**Taurocyamine**

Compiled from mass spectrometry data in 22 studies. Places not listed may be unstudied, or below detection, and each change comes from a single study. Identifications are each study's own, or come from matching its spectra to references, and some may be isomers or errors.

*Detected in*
gastrocnemius muscle (Mus musculus) — 4 studies
heart (Mus musculus) — 2 studies
liver (Mus musculus) — 2 studies
blood serum (Mus musculus) — 2 studies
right ventricle (Rattus norvegicus) — 2 studies
larva (Danio rerio) — 1 study
neutrophils (Homo sapiens) — 1 study
bone marrow (Mus musculus) — 1 study
blood plasma (Mus musculus) — 1 study
colon mucosa (Mus musculus) — 1 study
feces (Mus musculus) — 1 study
extensor digitorum longus muscle (Mus musculus) — 1 study
soleus muscle (Mus musculus) — 1 study
liver (Rattus norvegicus) — 1 study
hippocampus (Rattus norvegicus) — 1 study
blood plasma (Rattus norvegicus) — 1 study
adult female worms (Schistosoma mansoni) — 1 study
tadpole (Xenopus tropicalis) — 1 study
tail (Xenopus tropicalis) — 1 study

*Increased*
high-cellulose purified diet vs low-fiber purified diet, both with anti-PD-1 [feces of female C57BL/6J mice bearing subcutaneous tumors]: 3.1x (n=6)
severe vs mild COVID-19 [neutrophils isolated from human blood]: 1.8x (n=26)

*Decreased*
SLU-PP-915 vs vehicle, both after transverse aortic constriction [heart tissue of mice]: 2.5x (n=5)